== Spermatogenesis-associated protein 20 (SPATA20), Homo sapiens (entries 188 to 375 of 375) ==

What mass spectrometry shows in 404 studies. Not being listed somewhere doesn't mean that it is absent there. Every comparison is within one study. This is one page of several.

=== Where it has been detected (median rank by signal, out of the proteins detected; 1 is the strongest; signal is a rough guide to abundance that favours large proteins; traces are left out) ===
mesenchymal stem cells — rank 4200 of 7200 (2 studies, 3700 to 4700)
blood outgrowth endothelial cells — rank 4500 of 8300 (1 study)
giant cell tumor of bone cells — rank 4200 of 7000 (1 study)
PSN1 cells — rank 4700 of 8900 (1 study)
HCT116 cells — rank 4600 of 8700 (3 studies, 3700 to 6900)
HFFF-TERT fibroblasts (Homo sapiens with Human betaherpesvirus 5) — rank 4400 of 7800 (1 study)
melanoma — rank 4300 of 7400 (2 studies, 3800 to 4800)
renal proximal tubular epithelial cells (Homo sapiens with BK polyomavirus) — rank 4300 of 7500 (1 study)
cultured adipocytes — rank 3900 of 6000 (1 study)
iPSC-derived cardiomyocytes — rank 4100 of 6500 (3 studies, 2600 to 4300)
fibroblasts (Homo sapiens with Human betaherpesvirus 5) — rank 4200 of 6900 (1 study)
colon organoids — rank 4400 of 7500 (1 study)
LS180 cells — rank 5300 of 11000 (1 study)
BJ-5ta cells — rank 4100 of 6400 (1 study)
aortic endothelial cells — rank 4700 of 8600 (1 study)
TEX cells — rank 4200 of 6800 (1 study)
microglia — rank 4400 of 7200 (1 study)
jejunal enteroids — rank 4200 of 6700 (1 study)
Panc 10.05 cells — rank 3800 of 5500 (1 study)
iPSC-derived macrophages — rank 4400 of 7200 (2 studies, 3300 to 5600)
SaOS-2 cells — rank 4400 of 7000 (1 study)
kidney endothelial cells — rank 4800 of 8500 (1 study)
dermal fibroblasts — rank 4200 of 6400 (3 studies, 4000 to 4300)
bone marrow mesenchymal stromal cells — rank 4000 of 5800 (1 study)
MV4-11 cells — rank 4700 of 8100 (2 studies, 3900 to 5600)
patient-derived tumoroids — rank 4300 of 6600 (1 study)
liver metastasis — rank 4500 of 7000 (1 study)
DU145 cells — rank 4200 of 6200 (2 studies, 4000 to 4400)
fibroblasts — rank 4400 of 6800 (3 studies, 2400 to 5100)
GAMG cells — rank 4300 of 6600 (1 study)
bone marrow mesenchymal stem cells — rank 4500 of 7100 (1 study)
liver endothelial cells — rank 4900 of 8400 (1 study)
OVCAR-3 cells — rank 4600 of 7300 (1 study)
MDA-MB-468 cells — rank 4900 of 8200 (2 studies, 2700 to 7000)
CD4+ T cells — rank 4700 of 7700 (1 study)
JJN-3 cells — rank 4900 of 8400 (1 study)
A375 cells — rank 4800 of 8000 (2 studies, 4400 to 5200)
cultured cancer cells — rank 4900 of 8300 (1 study)
SW1990 cells — rank 4500 of 7000 (1 study)
pancreatic tumor — rank 4900 of 8200 (2 studies, 4600 to 5200)
HUVEC — rank 5000 of 8500 (3 studies, 1900 to 5800)
MEL202 R625G-DEG cells — rank 4800 of 7900 (1 study)
liver sinusoidal endothelial cells — rank 4500 of 6800 (1 study)
cardiac endothelial cells — rank 5000 of 8400 (1 study)
HFFF2 cells — rank 4500 of 6700 (1 study)
MelJuSo cells — rank 4500 of 6700 (1 study)
enteroids — rank 4400 of 6300 (1 study)
HAP1 cells — rank 4900 of 7900 (4 studies, 3800 to 6500)
KYSE-270 cells — rank 5000 of 8300 (1 study)
iPSC-derived dopaminergic neurons — rank 5200 of 8800 (1 study)
iPSC-derived neurons — rank 4900 of 7600 (2 studies, 4100 to 5700)
leukemic stem/progenitor cells — rank 5000 of 7800 (1 study)
KCNR cells — rank 5300 of 8700 (1 study)
urothelial cells (Homo sapiens with BK polyomavirus) — rank 4900 of 7500 (1 study)
HFFF-TERT fibroblasts (Homo sapiens with human cytomegalovirus) — rank 4900 of 7300 (1 study)
HaCaT cells — rank 5400 of 9000 (2 studies, 5300 to 5500)
foreskin fibroblasts — rank 4900 of 7200 (1 study)
SK-MEL-147 cells — rank 5100 of 8000 (1 study)
embryoid bodies — rank 5600 of 9500 (1 study)
prostate cancer organoids — rank 4800 of 7100 (1 study)
HEK293T cells — rank 5200 of 8300 (2 studies, 5200 to 5300)
urothelial cells — rank 5100 of 7500 (1 study)
induced pluripotent stem cells — rank 5500 of 8500 (2 studies, 5000 to 6000)
cholangiocytes — rank 5200 of 7500 (1 study)
SH-SY5Y cells — rank 5600 of 8700 (5 studies, 3900 to 5900)
H441 cells — rank 5300 of 7700 (2 studies)
lymphoma cell lines — rank 5800 of 9100 (1 study)
brain endothelial cells — rank 5800 of 8500 (1 study)
NCI-H660 cells — rank 6100 of 9500 (1 study)
Mast97 cells — rank 5900 of 8700 (1 study)
MAST109 cells — rank 6000 of 8700 (1 study)
HEK293 cells — rank 6400 of 9800 (2 studies, 6000 to 6800)
head and neck squamous cell carcinoma tumor — rank 6300 of 9200 (1 study)

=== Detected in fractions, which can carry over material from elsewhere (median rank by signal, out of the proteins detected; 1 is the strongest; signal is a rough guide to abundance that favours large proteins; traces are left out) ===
U2OS cells, mitochondria — rank 420 of 2100 (1 study)
cerebral cortex, synaptoneurosomes — rank 910 of 5400 (1 study)
retinal pigment epithelium, mitochondria-enriched fraction — rank 820 of 4100 (1 study)
angular gyrus, sarkosyl-insoluble fraction — rank 1200 of 7500 (1 study)
PC-3 cells, membranes — rank 1300 of 4600 (1 study)
foreskin fibroblasts, cytoplasm — rank 1700 of 5900 (1 study)

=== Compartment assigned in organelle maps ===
mitochondrion (UniProt gives secreted) — U2OS cells, NCI-H1975 cells, NCI-H2009 cells, MRC-5 cells, fibroblasts, HFFF2 cells, THP-1 cells

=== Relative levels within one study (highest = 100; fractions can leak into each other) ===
biliary tract cancer cell lines 100, pleura cancer cell lines 22, prostate cancer cell lines 17, liver cancer cell lines 16, down to haematopoietic and lymphoid cancer cell lines 7
MCF7 cells 100, LCC2 cells 92, HCC1569 cells 83, SK-BR-3 cells 58, down to HCC1187 cells 42
MCF7 cells 100, HCC1419 cells 94, MDA-MB-157 cells 77, HCC1143 cells 70, down to SUM149PT cells 44
MDA-MB-453 cells 100, MDA-MB-231 cells 80, HCC1937 cells 74, HCC1599 cells 65, down to BT-549 cells 36
SK-MEL-3 cells 100, G-361 cells 91, SH-4 cells 81, SK-MEL-1 cells 67, down to RPMI-7951 cells 25
TMD5 cells 100, MHH-CALL-2 cells 96, NALM-16 cells 88, COG-LL-394h cells 86, down to MOLT-4 cells 8
TT cells 100, SU.86.86 cells 17, KYSE-270 cells 10
HepG2 cells 100, SNU-387 cells 90, Huh7 cells 67, HuH-6 cells 53, down to PLC/PRF/5 cells 11
MCF7 cells 100, NCI-H2030 cells 75, SK-MEL-147 cells 33, A431 cells 23, down to BLM cells 14
MIA PaCa-2 cells 100, Panc 10.05 cells 44, SW1990 cells 34, PANC-1 cells 17, down to AsPC-1 cells 10
HepG2 cells 100, SNU-387 cells 91, Huh7 cells 67, Huh-6 cells 52, down to PH5CM-LTb1 cells 5

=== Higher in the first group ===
human 1BR3-hTERT immortalized fibroblasts | 6 Gy irradiation (48 h) vs untreated, in PBRM1 knockout cells | 1.8× (n=2)
human 22Rv1 prostate cancer cells vs human RWPE-1 benign prostate epithelial cells | 22Rv1 prostate cancer cells vs benign RWPE-1 cells, both in MEM | 5.5× (n=3)
human A431 epidermoid carcinoma cells | gefitinib (48 h) vs untreated, both with control siRNA | 1.4× (n=3)
human A549 lung adenocarcinoma cells | bleomycin (60 ug/mL, 72 h) vs DMSO control | 1.7× (n=5)
human A673 Ewing sarcoma cells with doxycycline-inducible EWSR1-FLI1 shRNA | doxycycline-induced EWSR1-FLI1 knockdown vs untreated | 4× (n=3)
human AC16 cardiomyocyte cell line cells | shRPL3 with RPL3L expression vs parental RPL3-expressing cells, both with doxycycline for 8 days | 2.4× (n=3)
human ASC/TERT1 adipose-derived mesenchymal stem cells carrying an empty vector | osteogenic induction for 14 days vs growth medium (day 0), mock control cells | 1.6× (n=3)
human cerebral organoids derived from stem cells | day 25 vs day 0 of differentiation | 1.5× (n=4)
10-week cortical organoids differentiated from human induced pluripotent stem cells vs human induced pluripotent stem cells (UCLiOO017-A-1 line) | cortical organoids (IDMA medium) vs undifferentiated iPSCs | quantified only in IDMA organoid (n=3)
10-week cortical organoids differentiated from human induced pluripotent stem cells vs human induced pluripotent stem cells (UCLiOO017-A-1 line) | cortical organoids (BrainPhys medium) vs undifferentiated iPSCs | quantified only in BrainPhys organoid (n=3)
cultured human cells | STM METTL3 inhibitor vs DMSO | 1.4× (n=4)
normal human dermal fibroblasts cultured in vitro | conversion into adipocyte-like cells vs non-converted fibroblasts | 7.1× (n=6)
human HCC827 lung adenocarcinoma cells | gefitinib-resistant HCC827/GR vs parental HCC827 | 2.1× (n=3)
human HMC3 microglial cells | Torin2 (24 h) vs DMSO | 1.6× (n=3)
human HT29 colorectal cancer cells | PHD2 and GSTP1 double knockout vs control | 1.8× (n=3)
NP-40-insoluble fraction of human IMR90 lung fibroblasts | replicative senescent vs proliferative | 1.7× (n=4)
NP-40-insoluble fraction of human IMR90 lung fibroblasts | replicative senescent vs proliferative, both ATP-supplemented | 1.8× (n=4)
NP-40-soluble fraction of human IMR90 lung fibroblasts | replicative senescent vs proliferative, both ATP-supplemented | 1.5× (n=4)
total lysate of human IMR90 lung fibroblasts | replicative senescent vs proliferative | 1.8× (n=4)
proliferative early-passage human IMR90 lung fibroblasts | Inflachromene (5 days) vs untreated | 1.6× (n=3)
proliferative early-passage human IMR90 lung fibroblasts | serum starvation (0.01% FBS, 1 day) vs complete medium | 2× (n=3)
human IMR90 lung fibroblasts | replicative senescent vs proliferative cells | 1.5× (n=4)
human IMR90 lung fibroblasts | replicative senescence vs proliferative, both treated with 8 uM Bortezomib for 4 h | 1.6× (n=4)
induced hepatocytes differentiated from human iPSCs in culture vs human induced pluripotent stem cells | induced hepatocytes vs iPSCs, both control | 4.4× (n=5)
human hiPSC-derived Ngn2-induced neurons vs human hiPSCs | Ngn2-induced neurons (18 days) vs hiPSCs | 4× (n=2)
H9 human embryonic stem cells differentiating into induced neurons by NGN2 induction | day 2 vs day 0 of neuronal differentiation | 1.4× (n=2)
H9 human embryonic stem cells differentiating into induced neurons by NGN2 induction | day 4 vs day 0 of neuronal differentiation | 1.4× (n=2)
human iPSC-derived cells carrying doxycycline-inducible NGN2, cultured feeder-free | day 14 of neuronal induction vs undifferentiated iPSCs | 1.9× (n=3)
human iPSC-derived cardiomyocytes | day 60 vs day 5 of maturation, wild type | 14× (n=3)
human iPSC-derived cardiomyocytes | day 60 vs day 5 of maturation, cTnC D65A mutant | 8.4× (n=3)
human induced pluripotent stem cells differentiated into keratinocytes in culture | day 17 of differentiation vs day 0 | 2× (n=5)
human Ff-I01 iPSCs differentiated into hepatocyte-like cells in 2D culture | day 11 of differentiation vs day 0 iPSCs | 1.5× (n=3)
human Ff-I01 iPSCs differentiated into hepatocyte-like cells in 2D culture | day 13 of differentiation vs day 0 iPSCs | 2.1× (n=3)
human Ff-I01 iPSCs differentiated into hepatocyte-like cells in 2D culture | day 17 of differentiation vs day 0 iPSCs | 4.2× (n=2)
human Ff-I01 iPSCs differentiated into hepatocyte-like cells in 2D culture | day 21 of differentiation vs day 0 iPSCs | 4.8× (n=3)
human LNCaP prostate cancer cells vs human RWPE-1 benign prostate epithelial cells | LNCaP prostate cancer cells vs benign RWPE-1 cells, both in MEM | 5.3× (n=3)
human MCF-7 breast cancer cells FACS-sorted from 3D spheroids | co-culture with neural progenitor cells vs spheroids alone | 2.6× (n=4)
human MCF7 breast cancer cells | long-term estrogen-deprived (LTED) vs parental, both serum-starved and unstimulated | 2.2× (n=3)
human MCF7 breast cancer cells | long-term estrogen-deprived (LTED) cells in their own estrogen-free medium vs parental cells in normal medium | 2.5× (n=3)
human MCF7 breast cancer cells | long-term estrogen deprivation vs parental regular medium | 2.8× (n=3)
human MDA-MB-231 breast cancer cells | palbociclib (7 days) vs DMSO, in serum-containing medium | 2.2× (n=2)
human MDA-MB-231 breast cancer cells | palbociclib (7 days) vs DMSO, serum-free medium for the last 24 h | 1.9× (n=3)
human MM.1S multiple myeloma cells | E14 (1 µM, 18 h) vs DMSO | 1.7× (n=4)
human OCI-Ly18 diffuse large B cell lymphoma cells | EZH2 inhibitor vs DMSO | 1.6× (n=4)
human OCI-Ly18 diffuse large B cell lymphoma cells | DOT1L inhibitor plus EZH2 inhibitor vs DMSO | 2× (n=4)
human OCI-Ly8 diffuse large B cell lymphoma cells | DOT1L inhibitor plus EZH2 inhibitor vs DMSO | 2.3× (n=4)
human PaTu-8902 pancreatic cancer cells | 500 nM brequinar (7 days) vs DMSO | 1.8× (n=3)
human PaTu-8902 pancreatic cancer cells | 5 uM brequinar (7 days) vs DMSO | 1.3× (n=3)
human PaTu-8988T pancreatic cancer cells | 5 uM brequinar (24 h) vs DMSO | 1.8× (n=3)
human PC3 prostate cancer cells vs human RWPE-1 benign prostate epithelial cells | PC3 prostate cancer cells vs benign RWPE-1 cells, both in MEM | 6.8× (n=3)
human RC-K8 lymphoma cell clones | ZNF217 knockout vs wild type | 1.6× (n=4)
human ReNcell neural stem cells differentiated into neurons | day 3 vs day 0 of neuronal induction, 2D culture | 1.7× (n=2)
human ReNcell neural stem cells differentiated into neurons | day 8 vs day 0 of neuronal induction, 2D culture | 2.9× (n=2)
human ReNcell neural stem cells differentiated into neurons | day 18 vs day 0 of neuronal induction, 2D culture | 3.5× (n=2)
human ReNcell neural stem cells differentiated into neurons | day 3 vs day 0 of neuronal induction, 3D culture | 1.5× (n=2); this study has 2 more such comparisons
human SH-SY5Y neuroblastoma cells | FT671 vs DMSO, undifferentiated | 1.6× (n=3)
human SH-SY5Y neuroblastoma cells | differentiation for 10 days vs undifferentiated, wild type | 1.7× (n=3)
human SW1222 colorectal cancer cells | hypoxia vs normoxia, both at pH 6.4 | 1.7× (n=3)
PMA-differentiated human THP-1 macrophages vs human THP-1 cells | PMA-differentiated M0 macrophages vs undifferentiated THP-1 monocytes | quantified only in M0 (n=3)

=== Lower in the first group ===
primary B cells isolated from human peripheral blood and cultured | EBV infection (2 days) vs uninfected | 1.5× (n=3)
primary B cells isolated from human peripheral blood and cultured | EBV infection (4 days) vs uninfected | 1.7× (n=3)
primary B cells isolated from human peripheral blood and cultured | EBV infection (7 days) vs uninfected | 1.9× (n=3)
human C3A hepatocellular carcinoma cells | 3D culture vs 2D culture | 1.8× (n=3)
cultured human cells | FBL knockdown vs scrambled control, 96 h | 1.4× (n=3)
human DU145 prostate cancer cells | GC7 vs untreated | 2.3× (n=3)
human HEK293T cells | DMAC1 knockout vs wild type | quantified only in wild type (n=3)
human HEK293T cells | NDUFB10 knockout vs wild type | quantified only in wild type (n=3)
CD34-positive hematopoietic stem cells from mobilized peripheral blood of healthy donors, expanded in vitro | 14 days on 3D PDMS scaffolds vs day 0 | 3.9× (n=4)
human HT-1080 fibrosarcoma cells | elesclomol with CuCl2 vs vehicle (DMSO) | 1.4× (n=3)
human induced pluripotent stem cells 201B7 vs human dermal fibroblasts HDF1388 in culture | iPSC 201B7 vs parental dermal fibroblasts | 3× (n=3)
human Ff-I01 iPSCs differentiated into hepatocyte-like cells in 2D culture | day 4 of differentiation vs day 0 iPSCs | 1.4× (n=2)
human KM-12 colorectal cancer cells | 100 nM CG-428 (2 h) vs DMSO | 1.5× (n=3)
formalin-fixed paraffin-embedded liver tissue from patients with hepatocellular carcinoma | lymphocyte-rich hepatocellular carcinoma vs adjacent normal tissue | 2.6× (n=13)
human LNCaP prostate cancer cells | GC7 vs untreated | 1.7× (n=3)
early-stage non-small cell lung cancer tumours | squamous cell carcinoma vs adenocarcinoma | 1.3× (n=32)
human OV81.2 ovarian cancer cells | wheldone (1 µM, 24 h) vs DMSO | 1.5× (n=3)
human PC-3 prostate cancer cells | long-term zinc treatment vs untreated | 2× (n=3)
laser-microdissected cells from formalin-fixed prostate tissue of a patient with signet ring cell carcinoma | signet ring carcinoma cells vs non-cancerous epithelial cells | 1.8× (n=3)
human PSN1 pancreatic cancer cells | JNJ-64619178 plus indisulam (96 h) vs DMSO | 1.7× (n=8)
human induced pluripotent stem cell-derived retinal pigment epithelium monolayers | 48 h after enzymatic dissociation vs undissociated monolayer | 1.6× (n=3)
human RPE1 cells arrested in G1 with palbociclib | palbociclib alone (enlarged) vs palbociclib plus Torin1 for 6 days | 1.4× (n=3)
in vitro differentiated human SGBS adipocytes | 10 µM TBBPA vs DMSO (8 days) | 1.5× (n=4)
human SK-MEL-2 melanoma cells | CDS2 knockout vs control sgRNA | 1.6× (n=4)
human U251 glioblastoma cells under continuous temozolomide treatment | temozolomide for 21 days vs untreated | 1.8× (n=5)
tissue-engineered human veins | reconditioning with whole blood vs decellularized | 1.8× (n=15)

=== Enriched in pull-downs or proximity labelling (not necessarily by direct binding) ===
anti-FLAG pull-downs from human CHLA-266 atypical teratoid rhabdoid tumor cells | 3xFLAG-AMBRA1 pull-down vs 3xFLAG alone, both with pevonedistat | 3.7× (n=5)
streptavidin pull-downs of biotinylated proteins from human WM164 melanoma cells expressing TurboID | TurboID-MAFG proximity labeling vs TurboID-NLS control | 3.6× (n=3)

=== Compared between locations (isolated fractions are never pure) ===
Homo sapiens CD4+ T cells | membrane/organelle fraction vs cytosol, resting cells | 4.8× higher (n=3)
Homo sapiens | cultured fibroblasts vs cultured keratinocytes | 6.4× higher (n=5)
Homo sapiens | HepG2 cells vs PH5CH hepatocytes | 7.5× higher (n=3)
Homo sapiens | HUVECs vs iPSCs | 5.3× higher (n=3)
Homo sapiens | liver sinusoidal endothelial cells vs hepatocytes | 4.3× lower (n=3)
extracellular vesicles from human MDA-MB-231 breast cancer cells | MoVes vs small EVs | 7.3× higher (n=3)

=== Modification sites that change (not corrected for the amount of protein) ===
S216 phosphorylation (Q8TB22): human skin-derived mast cells cultured from skin | SCF (8 min) vs untreated | quantified only in SCF 8 min (n=3)
S216 phosphorylation (Q8TB22): human skin-derived mast cells cultured from skin | SCF (30 min) vs untreated | quantified only in SCF 30 min (n=3)
S216 phosphorylation (Q8TB22): human skin-derived mast cells cultured from foreskin tissue | SCF (8 min) vs untreated | quantified only in SCF 8 min (n=3)
S216 phosphorylation (Q8TB22): human skin-derived mast cells cultured from foreskin tissue | SCF (30 min) vs untreated | quantified only in SCF 30 min (n=3)